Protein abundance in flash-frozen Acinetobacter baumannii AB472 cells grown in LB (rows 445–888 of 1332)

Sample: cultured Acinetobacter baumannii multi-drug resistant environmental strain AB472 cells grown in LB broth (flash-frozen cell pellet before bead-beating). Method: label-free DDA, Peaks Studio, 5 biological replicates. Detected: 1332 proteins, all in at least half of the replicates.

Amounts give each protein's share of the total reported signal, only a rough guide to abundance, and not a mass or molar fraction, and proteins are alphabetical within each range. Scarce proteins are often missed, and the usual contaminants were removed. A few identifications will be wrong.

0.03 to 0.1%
• atpH (ATP synthase subunit delta)
• bolA (DNA-binding transcriptional regulator BolA)
• dadX_1 (Alanine racemase)
• FQU82_00368 (Selenocysteine synthase)
• FQU82_00491 (HTH-type transcriptional regulator)
• FQU82_01166 (LysM domain-containing protein)
• FQU82_01536 (Uncharacterized protein)
• gpsA (Glycerol-3-phosphate dehydrogenase)
• hfq (RNA-binding protein Hfq)
• ilvA (L-threonine dehydratase)
• ispG (4-hydroxy-3-methylbut-2-en-1-yl diphosphate synthase (flavodoxin))
• lptD (LPS-assembly protein LptD)
• nfuA (Fe/S biogenesis protein NfuA)
• prfC (Peptide chain release factor 3)
• queC (7-cyano-7-deazaguanine synthase)
• rsmG (Ribosomal RNA small subunit methyltransferase G)
• spoT (Bifunctional (P)ppGpp synthase/hydrolase SpoT)
• srpG (Cysteine synthase)
• syrM1 (HTH-type transcriptional regulator SyrM 1)
• ttcA (tRNA-cytidine(32) 2-sulfurtransferase)
• yhfA (Protein YhfA)

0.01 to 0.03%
• acr1 (Fatty acyl-CoA reductase)
• acsA_3 (Acetyl-coenzyme A synthetase)
• ahpF_1 (Alkyl hydroperoxide reductase subunit F)
• alaA (alanine transaminase)
• ald1 (Long-chain-aldehyde dehydrogenase)
• algC_2 (phosphomannomutase)
• ansB (Glutaminase-asparaginase)
• argA (Amino-acid acetyltransferase)
• argC (N-acetyl-gamma-glutamyl-phosphate reductase)
• argD (Acetylornithine aminotransferase)
• aroB (3-dehydroquinate synthase)
• aroC (Chorismate synthase)
• aroK (Shikimate kinase)
• aroQ (3-dehydroquinate dehydratase)
• aspA (Aspartate ammonia-lyase)
• astA_3 (Arginine N-succinyltransferase)
• bamB (Outer membrane protein assembly factor BamB)
• bcp (thioredoxin-dependent peroxiredoxin)
• betA (Oxygen-dependent choline dehydrogenase)
• betB_1 (Betaine aldehyde dehydrogenase)
• bfrD_1 (TonB-dependent receptor BfrD)
• bfrD_2 (TonB-dependent receptor BfrD)
• bioD (ATP-dependent dethiobiotin synthetase BioD)
• cbl (HTH-type transcriptional regulator cbl)
• cbpA (Curved DNA-binding protein)
• clpX (ATP-dependent Clp protease ATP-binding subunit ClpX)
• coaD (Phosphopantetheine adenylyltransferase)
• coaE (Dephospho-CoA kinase)
• coq7 (3-demethoxyubiquinol 3-hydroxylase)
• cspV (Cold shock protein CspV)
• cydA (Cytochrome bd ubiquinol oxidase subunit 1)
• cysH (Adenosine 5'-phosphosulfate reductase)
• cysM (Cysteine synthase)
• cysS (Cysteine--tRNA ligase)
• dadA (D-amino acid dehydrogenase)
• dapF (Diaminopimelate epimerase)
• dapL (LL-diaminopimelate aminotransferase)
• deaD (ATP-dependent RNA helicase DeaD)
• degS (Serine endoprotease DegS)
• dhaT_2 (1,3-propanediol dehydrogenase)
• dmdC_4 (3-methylmercaptopropionyl-CoA dehydrogenase)
• dmlR_11 (HTH-type transcriptional regulator DmlR)
• dmlR_9 (HTH-type transcriptional regulator DmlR)
• dpgD (Enoyl-CoA-hydratase)
• dxs_2 (1-deoxy-D-xylulose-5-phosphate synthase)
• era (GTPase Era)
• exoA (Exodeoxyribonuclease)
• fadI (3-ketoacyl-CoA thiolase)
• fbp_2 (Fructose-1,6-bisphosphatase class 1)
• fklB (Peptidyl-prolyl cis-trans isomerase)
• fmt (Methionyl-tRNA formyltransferase)
• folE (GTP cyclohydrolase 1)
• FQU82_00006 (RND transporter)
• FQU82_00037 (Tn3 family transposase TnXax1)
• FQU82_00074 (HTH tetR-type domain-containing protein)
• FQU82_00175 (SDR family NAD(P)-dependent oxidoreductase)
• FQU82_00179 (SnoaL-like domain-containing protein)
• FQU82_00221 (Pirin family protein)
• FQU82_00254 (DUF4199 domain-containing protein)
• FQU82_00312 (Thiol:disulfide interchange protein)
• FQU82_00329 (Probable Fe(2+)-trafficking protein)
• FQU82_00369 (DSBA-like thioredoxin domain-containing protein)
• FQU82_00390 (UPF0301 protein FQU82_00390)
• FQU82_00419 (Ubiquinone biosynthesis accessory factor UbiJ)
• FQU82_00421 (DUF8198 domain-containing protein)
• FQU82_00453 (CENP-V/GFA domain-containing protein)
• FQU82_00513 (Uncharacterized protein)
• FQU82_00669 (DUF432 domain-containing protein)
• FQU82_00685 (BolA/IbaG family iron-sulfur metabolism protein)
• FQU82_00785 (Iron-sulfur cluster carrier protein)
• FQU82_00878 (PA4642 family protein)
• FQU82_00969 (HotDog ACOT-type domain-containing protein)
• FQU82_01161 (BON domain-containing protein)
• FQU82_01275 (Adenine deaminase)
• FQU82_01375 (Beta-ketodecanoyl-[acyl-carrier-protein] synthase)
• FQU82_01412 (DUF4142 domain-containing protein)
• FQU82_01489 (O-methyltransferase)
• FQU82_01491 (Ferredoxin)
• FQU82_01504 (Uncharacterized protein)
• FQU82_01522 (Zinc-binding alcohol dehydrogenase)
• FQU82_01546 (OmpA-like domain-containing protein)
• FQU82_01559 (N-acetyltransferase domain-containing protein)
• FQU82_01652 (Indolepyruvate ferredoxin oxidoreductase family protein)
• FQU82_01766 (Lipoprotein)
• FQU82_01777 (GST N-terminal domain-containing protein)
• FQU82_01920 (Poly(Hydroxyalcanoate) granule associated protein)
• FQU82_01968 (Serine kinase/phosphatase)
• FQU82_02230 (Internalin)
• FQU82_02242 (Lipoprotein)
• FQU82_02276 (Heme-binding protein)
• FQU82_02280 (phosphoenolpyruvate--protein phosphotransferase)
• FQU82_02287 (Universal stress protein)
• FQU82_02375 (Ketoreductase domain-containing protein)
• FQU82_02426 (Glutamine amidotransferase domain-containing protein)
• FQU82_02441 (Uncharacterized protein)
• FQU82_02465 (Protein kinase domain-containing protein)
• FQU82_02550 (PapC-like C-terminal domain-containing protein)
• FQU82_02599 (Uncharacterized protein)
• FQU82_02608 (UPF0246 protein FQU82_02608)
• FQU82_02622 (Tetratricopeptide repeat protein)
• FQU82_02727 (EsvE2)
• FQU82_02755 (GTP cyclohydrolase 1 type 2)
• FQU82_02767 (Aminopeptidase P family protein)
• FQU82_02779 (DUF4105 domain-containing protein)
• FQU82_02827 (DUF7944 domain-containing protein)
• FQU82_02836 (Protease SohB)
• FQU82_02847 (DUF541 domain-containing protein)
• FQU82_02871 (Pseudouridine synthase)
• FQU82_02886 (Propionate 3-nitronate monooxygenase)
• FQU82_02904 (CENP-V/GFA domain-containing protein)
• FQU82_02935 (Uncharacterized protein)
• FQU82_02955 (NF038105 family protein)
• FQU82_02998 (Tim44-like domain-containing protein)
• FQU82_03049 (Apolipoprotein A1/A4/E domain)
• FQU82_03056 (Metalloprotease)
• FQU82_03061 (Neutral zinc metallopeptidase)
• FQU82_03079 (DUF493 domain-containing protein)
• FQU82_03167 (L,D-TPase catalytic domain-containing protein)
• FQU82_03213 (HTH-type transcriptional regulator)
• FQU82_03306 (Phospholipid/glycerol acyltransferase domain-containing protein)
• FQU82_03317 (ClpXP protease specificity-enhancing factor)
• FQU82_03405 (Helicase HerA-like C-terminal domain-containing protein)
• FQU82_03469 (Uncharacterized protein)
• FQU82_03650 (Metallo-beta-lactamase domain-containing protein)
• FQU82_03692 (Type VI secretion system tip protein VgrG)
• FQU82_03704 (Alpha/beta fold hydrolase)
• FQU82_03785 (TIGR04219 family outer membrane beta-barrel protein)
• ftsH (ATP-dependent zinc metalloprotease FtsH)
• ftsN (Cell division protein FtsN)
• galE_2 (UDP-glucose 4-epimerase)
• gatA_2 (Glutamyl-tRNA(Gln) amidotransferase subunit A)
• glnG (DNA-binding transcriptional regulator NtrC)
• glnH_2 (ABC transporter glutamine-binding protein GlnH)
• glnK (Nitrogen regulatory protein P-II 2)
• gloC (Hydroxyacylglutathione hydrolase GloC)
• glpE_2 (tRNA uridine(34) hydroxylase)
• gltD (Glutamate synthase)
• gmk (Guanylate kinase)
• gne1 (UDP-glucose 4-epimerase)
• gntK (Gluconokinase)
• greA (Transcription elongation factor GreA)
• grpE (Protein GrpE)
• gshA (Glutamate--cysteine ligase)
• gshB (Glutathione synthetase)
• gstB_1 (Glutathione S-transferase GstB)
• gtrOC6 (GtrOC6)
• guaB_1 (Inosine-5'-monophosphate dehydrogenase)
• guaD_1 (Guanine deaminase)
• hcaB_4 (3-phenylpropionate-dihydrodiol/cinnamic acid-dihydrodiol dehydrogenase)
• hcaR_1 (Hca operon transcriptional activator HcaR)
• hchA_2 (Protein/nucleic acid deglycase HchA)
• hemB (Delta-aminolevulinic acid dehydratase)
• hemC (Porphobilinogen deaminase)
• hisB (Imidazoleglycerol-phosphate dehydratase)
• hisC (Histidinol-phosphate aminotransferase)
• hisD (Histidinol dehydrogenase)
• hisG (ATP phosphoribosyltransferase)
• hisH (Imidazole glycerol phosphate synthase subunit HisH)
• hmp (Flavohemoprotein)
• hscB (Co-chaperone protein HscB homolog)
• htpX_2 (Protease HtpX)
• hyi (Hydroxypyruvate isomerase)
• ilvH (Acetolactate synthase small subunit)
• iscU (Iron-sulfur cluster assembly scaffold protein IscU)
• ispF (2-C-methyl-D-erythritol 2,4-cyclodiphosphate synthase)
• ispH (4-hydroxy-3-methylbut-2-enyl diphosphate reductase)
• itrA2 (ItrA2)
• kdsB (3-deoxy-manno-octulosonate cytidylyltransferase)
• kdsD (Arabinose 5-phosphate isomerase)
• lacC (Phosphofructokinase)
• lepB (Signal peptidase I)
• leuB (3-isopropylmalate dehydrogenase)
• ligA (DNA ligase)
• lipR_2 (Acetyl-hydrolase LipR)
• lldD (L-lactate dehydrogenase)
• lolD_2 (Lipoprotein-releasing system ATP-binding protein LolD)
• lptA (Lipopolysaccharide export system protein LptA)
• lptB (Lipopolysaccharide export system ATP-binding protein LptB)
• lpxD (UDP-3-O-acylglucosamine N-acyltransferase)
• lpxL2 (LpxL2)
• map_1 (Methionine aminopeptidase)
• metG (Methionine--tRNA ligase)
• metH (Methionine synthase)
• metN_2 (Methionine import ATP-binding protein MetN)
• metQ_2 (Lipoprotein)
• metZ (O-succinylhomoserine sulfhydrylase)
• mfd (Transcription-repair-coupling factor)
• mgl (L-methionine gamma-lyase)
• minC (Probable septum site-determining protein MinC)
• minE (Cell division topological specificity factor)
• mmgC_8 (Acyl-CoA dehydrogenase)
• mnmE (tRNA modification GTPase MnmE)
• mqo (Probable malate:quinone oxidoreductase)
• mreB (Cell shape-determining protein MreB)
• mscL (Large-conductance mechanosensitive channel)
• msrA (Peptide methionine sulfoxide reductase MsrA)
• murA (UDP-N-acetylglucosamine 1-carboxyvinyltransferase)
• murC (UDP-N-acetylmuramate--L-alanine ligase)
• murE (UDP-N-acetylmuramoyl-L-alanyl-D-glutamate--2,6-diaminopimelate ligase)
• murG (UDP-N-acetylglucosamine--N-acetylmuramyl-(pentapeptide) pyrophosphoryl-undecaprenol N-acetylglucosamine transferase)
• nadA (Quinolinate synthase)
• nadB (L-aspartate oxidase)
• nfdA (N-substituted formamide deformylase)
• nfsB (Oxygen-insensitive NAD(P)H nitroreductase)
• nlpD (Murein hydrolase activator NlpD)
• nudF (ADP-ribose pyrophosphatase)
• nuoI (NADH-quinone oxidoreductase subunit I)
• orn (Oligoribonuclease)
• paaZ (Bifunctional protein PaaZ)
• panM (PanD maturation factor)
• parC (DNA topoisomerase 4 subunit A)
• pdxJ (Pyridoxine 5'-phosphate synthase)
• pepA (Probable cytosol aminopeptidase)
• pepP (Xaa-Pro aminopeptidase)
• pgl (6-phosphogluconolactonase)
• pleD (Response regulator PleD)
• ppiA (Peptidyl-prolyl cis-trans isomerase)
• ppiD (Periplasmic chaperone PpiD)
• ppk_1 (Polyphosphate kinase)
• ppsC (Phthiocerol/phenolphthiocerol synthesis polyketide synthase type I PpsC)
• ppsR (Putative phosphoenolpyruvate synthase regulatory protein)
• ppx (Exopolyphosphatase)
• prfA (Peptide chain release factor 1)
• proB (Glutamate 5-kinase)
• prpB (2-methylisocitrate lyase)
• prsE (Membrane fusion protein (MFP) family protein)
• psaB (Photosystem I P700 chlorophyll a apoprotein A2)
• psd (Phosphatidylserine decarboxylase proenzyme)
• pta (Phosphate acetyltransferase)
• purE (N5-carboxyaminoimidazole ribonucleotide mutase)
• purK_1 (N5-carboxyaminoimidazole ribonucleotide synthase)
• purT (Formate-dependent phosphoribosylglycinamide formyltransferase)
• puuB (Gamma-glutamylputrescine oxidoreductase)
• rapA (RNA polymerase-associated protein RapA)
• rarA (Replication-associated recombination protein A)
• rdgB (dITP/XTP pyrophosphatase)
• recD2 (ATP-dependent RecD-like DNA helicase)
• recN (DNA repair protein RecN)
• rep_2 (ATP-dependent DNA helicase Rep)
• rhlB (ATP-dependent RNA helicase RhlB)
• rimP (Ribosome maturation factor RimP)
• rlmE (Ribosomal RNA large subunit methyltransferase E)
• rlmJ (Ribosomal RNA large subunit methyltransferase J)
• rng (Ribonuclease G)
• rnr (Ribonuclease R)
• rodZ (Cytoskeleton protein RodZ)
• rpiA (Ribose-5-phosphate isomerase A)
• rplO (Large ribosomal subunit protein uL15)
• rplP (Large ribosomal subunit protein uL16)
• rplU (Large ribosomal subunit protein bL21)
• rplW (Large ribosomal subunit protein uL23)
• rplY (Large ribosomal subunit protein bL25)
• rpmE (Large ribosomal subunit protein bL31)
• rpmH (Large ribosomal subunit protein bL34)
• rpoZ (DNA-directed RNA polymerase subunit omega)
• rpsC (Small ribosomal subunit protein uS3)
• rpsN (Small ribosomal subunit protein uS14)
• rpsR (Small ribosomal subunit protein bS18)
• rsfS (Ribosomal silencing factor RsfS)
• rsmA (Ribosomal RNA small subunit methyltransferase A)
• rutR (HTH-type transcriptional regulator RutR)
• ruvB_2 (Holliday junction branch migration complex subunit RuvB)
• sacA (UDP-N-acetylglucosamine 2-epimerase (non-hydrolyzing))
• serB2 (Phosphoserine phosphatase)
• styD (Phenylacetaldehyde dehydrogenase)
• tauD (Alpha-ketoglutarate-dependent taurine dioxygenase)
• tdcB (L-threonine ammonia-lyase)
• teaD (Universal stress protein)
• tgt (Queuine tRNA-ribosyltransferase)
• thrC (Threonine synthase)
• thyA (Thymidylate synthase)
• trpA (Tryptophan synthase alpha chain)
• trpD_2 (Anthranilate phosphoribosyltransferase)
• trpE (Anthranilate synthase component 1)
• trpG (Anthranilate synthase component 2)
• ung (Uracil-DNA glycosylase)
• wax-dgaT (diacylglycerol O-acyltransferase)
• xpt (Xanthine phosphoribosyltransferase)
• yadG (ABC transporter ATP-binding protein YadG)
• yadV_2 (Fimbrial chaperone YadV)
• ycaC_1 (Hydrolase YcaC)
• yceD (Large ribosomal RNA subunit accumulation protein YceD)
• yciI (Protein YciI)
• yciO (YrdC-like domain-containing protein)
• ydaD (General stress protein 39)
• ydcP (Protease YdcP)
• ydeN (Hydrolase YdeN)
• ydfG (NADP-dependent 3-hydroxy acid dehydrogenase YdfG)
• yfcG_1 (Disulfide-bond oxidoreductase YfcG)
• yfeX_2 (Deferrochelatase/peroxidase YfeX)
• ygfZ (tRNA-modifying protein YgfZ)
• yghU (Disulfide-bond oxidoreductase YghU)
• yihG (Acyltransferase YihG)
• yjdJ (N-acetyltransferase)
• yrdA_3 (Protein YrdA)

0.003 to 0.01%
• accB (Biotin carboxyl carrier protein of acetyl-CoA carboxylase)
• amgK (N-acetylmuramate/N-acetylglucosamine kinase)
• anmK (Anhydro-N-acetylmuramic acid kinase)
• apaH (bis(5'-nucleosyl)-tetraphosphatase (symmetrical))
• blc_2 (Outer membrane lipoprotein Blc)
• calB_1 (Aldehyde dehydrogenase)
• cbpM (Chaperone modulatory protein CbpM)
• cca (Multifunctional CCA protein)
• cmpR_2 (HTH-type transcriptional activator CmpR)
• coaBC (Coenzyme A biosynthesis bifunctional protein CoaBC)
• cpdA_1 (3',5'-cyclic adenosine monophosphate phosphodiesterase CpdA)
• cysE (serine O-acetyltransferase)
• dapE (Succinyl-diaminopimelate desuccinylase)
• desA3_2 (NADPH-dependent stearoyl-CoA 9-desaturase)
• dgt (Deoxyguanosinetriphosphate triphosphohydrolase)
• dhaT_1 (1,3-propanediol dehydrogenase)
• dhfrIII (Dihydrofolate reductase)
• dmdC_5 (3-methylmercaptopropionyl-CoA dehydrogenase)
• dxr (1-deoxy-D-xylulose 5-phosphate reductoisomerase)
• epsE (Type II secretion system protein E)
• fadH_1 (2,4-dienoyl-CoA reductase)
• fadH_2 (2,4-dienoyl-CoA reductase)
• fdx_2 (2Fe-2S ferredoxin)
• FQU82_00069 (Uncharacterized protein)
• FQU82_00203 (SSD domain-containing protein)
• FQU82_00365 (Lysozyme inhibitor LprI-like N-terminal domain-containing protein)
• FQU82_00385 (HTH-type transcriptional repressor AllR)
• FQU82_00486 (Lipoprotein)
• FQU82_00609 (DUF3298 domain-containing protein)
• FQU82_00660 (Thioredoxin)
• FQU82_01147 (Z ring-associated protein ZapA)
• FQU82_01391 (Uncharacterized protein)
• FQU82_01405 (Uncharacterized protein)
• FQU82_01483 (RND transporter)
• FQU82_01544 (Type VI secretion system membrane subunit TssM)
• FQU82_01673 (Iron-containing redox enzyme family protein)
• FQU82_01747 (AB hydrolase-1 domain-containing protein)
• FQU82_01762 (Tautomerase family protein)
• FQU82_01846 (Ribosomal oxygenase)
• FQU82_01965 (HIT domain-containing protein)
• FQU82_02263 (Nitroreductase domain-containing protein)
• FQU82_02411 (Pili assembly chaperone N-terminal domain-containing protein)
• FQU82_02420 (Serine aminopeptidase S33 domain-containing protein)
• FQU82_02501 (Circularly permuted ATP-grasp type 2 domain-containing protein)
• FQU82_02502 (WYL domain-containing protein)
• FQU82_02519 (Pyrroloquinoline quinone-dependent pyranose dehydrogenase beta-propeller domain-containing protein)
• FQU82_02612 (Uncharacterized protein)
• FQU82_02873 (PDZ domain-containing protein)
• FQU82_02881 (Cellulose biosynthesis cyclic di-GMP-binding regulatory protein BcsB)
• FQU82_03048 (DOMON-like domain-containing protein)
• FQU82_03076 (YecA family protein)
• FQU82_03147 (Uncharacterized protein)
• FQU82_03158 (YcxB family protein)
• FQU82_03182 (DUF1508 domain-containing protein)
• FQU82_03208 (DUF934 domain-containing protein)
• FQU82_03227 (SPOR domain-containing protein)
• FQU82_03461 (CobQ/CobB/MinD/ParA nucleotide binding domain-containing protein)
• FQU82_03506 (Uncharacterized protein)
• FQU82_03570 (Endonuclease)
• FQU82_03629 (DUF2063 domain-containing protein)
• FQU82_03736 (fumarylacetoacetase)
• FQU82_03739 (IclR family transcriptional regulator)
• glnL (Sensory histidine kinase/phosphatase NtrB)
• glnQ_2 (Glutamine transport ATP-binding protein GlnQ)
• gloA (Lactoylglutathione lyase)
• gloB_1 (Hydroxyacylglutathione hydrolase)
• hemE (Uroporphyrinogen decarboxylase)
• hisF (Imidazole glycerol phosphate synthase subunit HisF)
• iolC (5-dehydro-2-deoxygluconokinase)
• iutA_1 (Ferric aerobactin receptor)
• ktrA (Ktr system potassium uptake protein A)
• leuC (3-isopropylmalate dehydratase large subunit)
• lolB (Outer-membrane lipoprotein LolB)
• lysA (Diaminopimelate decarboxylase)
• metXS (Homoserine O-succinyltransferase)
• mlaD (Phospholipid ABC transporter-binding protein MlaD)
• mlaF (Phospholipid import ATP-binding protein MlaF)
• mupP_1 (N-acetylmuramic acid 6-phosphate phosphatase)
• murD (UDP-N-acetylmuramoylalanine--D-glutamate ligase)
• nagZ (Beta-hexosaminidase)
• nudC_1 (NADH pyrophosphatase)
• nudC_2 (NAD(+) diphosphatase)
• nudJ (Phosphatase NudJ)
• oprD (Porin D)
• parA (Chromosome partitioning protein ParA)
• pcm (Protein-L-isoaspartate O-methyltransferase)
• pepN_2 (Aminopeptidase)
• phoB (Phosphate regulon transcriptional regulatory protein PhoB)
• plsB (Glycerol-3-phosphate acyltransferase)
• prmA_1 (Ribosomal protein L11 methyltransferase)
• prmB (Ribosomal protein uL3 glutamine methyltransferase)
• prr (Gamma-aminobutyraldehyde dehydrogenase)
• pstB (Phosphate import ATP-binding protein PstB)
• qmcA (Protein QmcA)
• queA (S-adenosylmethionine:tRNA ribosyltransferase-isomerase)
• recR (Recombination protein RecR)
• ribA (GTP cyclohydrolase-2)
• rlmN (Dual-specificity RNA methyltransferase RlmN)
• rplB (Large ribosomal subunit protein uL2)
• rplT (Large ribosomal subunit protein bL20)
• rpoH (RNA polymerase sigma factor RpoH)
• rpoN (RNA polymerase sigma-54 factor)
• rpsI (Small ribosomal subunit protein uS9)
• rpsQ (Small ribosomal subunit protein uS17)
• rsgA (Small ribosomal subunit biogenesis GTPase RsgA)
• rsmI (Ribosomal RNA small subunit methyltransferase I)
• rutC (Aminoacrylate peracid reductase RutC)
• sbp_1 (Sulfate-binding protein)
• scoA (Succinyl-CoA:3-ketoacid coenzyme A transferase subunit A)
• tdh_2 (enoyl-[acyl-carrier-protein] reductase)
• thrB (Homoserine kinase)
• trmA (tRNA/tmRNA (uracil-C(5))-methyltransferase)
• trmL (tRNA (cytidine(34)-2'-O)-methyltransferase)
• trxC (Thioredoxin)
• tsaD (tRNA N6-adenosine threonylcarbamoyltransferase)
• ubiB_3 (Protein kinase UbiB)
• ugd (UDP-glucose 6-dehydrogenase)
• uup (ATP-binding protein Uup)
• wzb (protein-tyrosine-phosphatase)
• yajC (Sec translocon accessory complex subunit YajC)
• ycfH (Metal-dependent hydrolase YcfH)
• ycgM (Fumarylacetoacetase-like C-terminal domain-containing protein)
• yebC (Probable transcriptional regulatory protein FQU82_01784)
• ygiD (4,5-DOPA dioxygenase extradiol)
• yheS_1 (ABC transporter ATP-binding protein YheS)
• yibN (Rhodanese domain-containing protein)
• yrdA_1 (Protein YrdA)
• zur (Zinc uptake regulation protein)